I79_005430 – Alpha-mannosidase, Cricetulus griseus [G3H559]

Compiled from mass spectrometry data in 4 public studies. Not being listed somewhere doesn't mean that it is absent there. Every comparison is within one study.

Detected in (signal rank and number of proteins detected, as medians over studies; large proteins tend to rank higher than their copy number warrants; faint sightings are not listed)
CHO-K1GS cells [rank 420 of 4700 (1 study)]
CHO-K1 cells [rank 960 of 5000 (2 studies, 940 to 980)]

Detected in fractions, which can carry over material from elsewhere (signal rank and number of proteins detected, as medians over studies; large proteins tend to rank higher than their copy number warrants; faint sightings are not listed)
CHO cells, subcellular fractions pooled [rank 560 of 4600 (1 study)]

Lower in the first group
non-antibody-producing CHO-K1GS cells grown in shake-flask culture; stationary phase (168 h) vs exponential growth phase (96 h): 1.5-fold (n=4)

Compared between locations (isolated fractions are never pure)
Cricetulus griseus CHO-K1 cells; small extracellular vesicles vs microvesicles, late death phase: quantified only in EV late death (n=2)
Cricetulus griseus CHO-K1 cells; small extracellular vesicles vs soluble host cell protein, late death phase: 6.2-fold higher (n=2)